**Zea mays LOC100217251 – Small ribosomal subunit protein uS8c [B6TJ93]**

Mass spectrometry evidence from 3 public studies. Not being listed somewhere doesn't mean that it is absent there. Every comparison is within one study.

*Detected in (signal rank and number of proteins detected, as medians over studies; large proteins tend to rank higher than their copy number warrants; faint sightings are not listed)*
- leaf [no. 240 of 1500 (1 study)]
- root [no. 1000 of 3700 (2 studies, 150 to 1900)]

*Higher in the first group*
- PEG osmotic stress vs control in tolerant line — leaves of popcorn maize seedlings of the osmotic-tolerant inbred line 1824-2 — 2.5-fold (n=3)
- PEG osmotic stress vs control in sensitive line — leaves of popcorn maize seedlings of the osmotic-sensitive inbred line 1877-3 — 6.7-fold (n=3)
- drought (40% field capacity) vs ambient moisture (80% field capacity), both with autoclaved inoculum — roots of greenhouse-grown maize plants inoculated with Andropogon virginicus soil rhizobiota — 1.6-fold (n=3)